**Daphnia magna APZ42_029902 (WD repeat-containing protein 61) [A0A164P7F8]**

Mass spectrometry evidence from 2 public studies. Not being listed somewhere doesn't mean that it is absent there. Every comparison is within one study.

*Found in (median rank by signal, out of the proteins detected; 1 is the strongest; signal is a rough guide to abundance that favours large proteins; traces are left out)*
- gut	no. 2000 of 5000 (1 study)
- whole organism	no. 1400 of 2300 (1 study)
- whole body	no. 2400 of 4400 (1 study)